# slc7a5 (Large neutral amino acids transporter small subunit 1) in Danio rerio

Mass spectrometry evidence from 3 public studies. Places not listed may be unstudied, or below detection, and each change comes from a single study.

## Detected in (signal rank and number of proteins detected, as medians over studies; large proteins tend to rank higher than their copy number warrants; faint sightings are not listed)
• PAC2 cells — no. 2000 of 6400 (1 study)
• larva — no. 2900 of 6000 (1 study)
• embryo — no. 5200 of 7700 (1 study)

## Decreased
• day 14 (stationary phase) vs day 8 (exponential phase), in zebrafish PAC2 embryonic cell line cultured cells: 1.6× (n=4)
• day 28 (late stationary phase) vs day 4 (early exponential phase), in zebrafish PAC2 embryonic cell line cultured cells: 2.3× (n=3)
• day 18 (early stationary phase) vs day 7 (mid-exponential phase), in zebrafish PAC2 embryonic cell line cultured cells: 2.6× (n=3)